## PHO90 – Low-affinity phosphate transporter PHO90 in Saccharomyces cerevisiae

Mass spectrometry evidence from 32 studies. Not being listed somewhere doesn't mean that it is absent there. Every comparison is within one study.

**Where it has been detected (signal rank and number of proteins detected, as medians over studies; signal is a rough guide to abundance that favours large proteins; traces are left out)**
• cultured cells: rank 2200 of 3800 (26 studies, middle half 2000 to 2400)

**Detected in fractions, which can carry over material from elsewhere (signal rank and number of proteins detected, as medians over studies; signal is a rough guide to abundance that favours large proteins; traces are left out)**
• cultured cells, 12,000 g pellet: rank 540 of 3600 (1 study)
• cultured cells, 24,000 g pellet: rank 520 of 3400 (1 study)
• cultured cells, carbonate-washed membranes: rank 530 of 2900 (1 study)
• cultured cells, insoluble fraction: rank 910 of 3300 (1 study)
• cultured cells, 6,000 g pellet: rank 1100 of 4000 (1 study)

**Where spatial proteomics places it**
• plasma membrane: yeast cells

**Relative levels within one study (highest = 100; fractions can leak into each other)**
• fractions of cultured cells: ER membranes, Rtn1 immunoisolation 100, carbonate-washed membranes 94, crude membranes 42, whole 14
• fractions of cultured cells: 12,000 g pellet 100, 24,000 g pellet 90, 6,000 g pellet 53, 1,000 g pellet 40, down to 78,000 g pellet 27

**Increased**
• Saccharomyces cerevisiae cells; 30 min recovery vs YPE growth, wild type: 1.5× (n=3)
• Saccharomyces cerevisiae cells; 2 h recovery vs YPE growth, wild type: 2.7× (n=3)

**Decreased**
• wild-type Saccharomyces cerevisiae cells grown in SCD medium; tunicamycin (4 h) vs untreated: 2.8× (n=4)
• wild-type Saccharomyces cerevisiae cells grown in SCD medium; tunicamycin (4 h) vs untreated, in rpn4 deletion cells: 2.5× (n=4)
• Saccharomyces cerevisiae cells grown in synthetic complete glucose medium; ups1Δ vs wild type: 1.9× (n=4)
• Saccharomyces cerevisiae cells; 42 °C for 60 min vs 25 °C, Hsf1-depleted Msn2/4-deleted cells: 2.1× (n=3)
• Saccharomyces cerevisiae cells; 37 °C for 60 min vs 25 °C, Hsf1-depleted Msn2/4-deleted cells: 4.9× (n=3)
• clarified lysate of Saccharomyces cerevisiae BY4742 cells from log-phase culture; desiccated and rehydrated soluble fraction vs total lysate: 1.8× (n=3)
• whole-cell homogenate of Saccharomyces cerevisiae (strain SSY122) cells grown in SCD medium; 2 ug/ml tunicamycin (3 h) vs untreated: 4× (n=3)
• Saccharomyces cerevisiae cells; ethanol vs glucose as carbon source, wild type: 3.3× (n=4)
• haploid Saccharomyces cerevisiae cells grown in SCD medium; prior heat shock vs no heat shock, 1 h glucose starvation: 1.7× (n=4)
• haploid Saccharomyces cerevisiae cells grown in SCD medium; prior heat shock vs no heat shock, 1 h glucose starvation with antimycin A: 1.5× (n=4)

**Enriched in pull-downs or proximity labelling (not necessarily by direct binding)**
• cobalt-affinity pull-downs from UV-irradiated Saccharomyces cerevisiae W303 cells; His-Hsc82 pull-down vs untagged strain pull-down: quantified only in His-Hsc82 WT (n=3)
• cobalt-affinity pull-downs from UV-irradiated Saccharomyces cerevisiae W303 cells; His-Hsp90-Bpa pull-down vs untagged strain pull-down: quantified only in Hsp90-Bpa (n=3)
• anti-ALFA pull-downs from Saccharomyces cerevisiae cells; ALFA-tagged Lcb1 lacking transmembrane helix 1 pull-down vs untagged control pull-down: 2.7× (n=3)

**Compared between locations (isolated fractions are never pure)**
• Saccharomyces cerevisiae cells expressing Elo3 bait grown in SCD complete medium; Elo3-isolated ER membranes vs whole cell lysate: 13× higher (n=3)
• Saccharomyces cerevisiae cells expressing Rtn1 bait grown in SCD complete medium; Rtn1-isolated ER membranes vs whole cell lysate: 11× higher (n=3)

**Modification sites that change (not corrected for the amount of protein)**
• S102 phosphorylation (P39535): Saccharomyces cerevisiae wild-type cells grown in synthetic dextrose complete medium; nitrogen starvation vs exponential growth, wild type: 1.9× lower (n=6)
• T93 phosphorylation (P39535): Saccharomyces cerevisiae cells grown in synthetic dextrose complete medium; rapamycin for 1 h vs untreated, in npr1 deletion cells: 1.9× lower (n=3)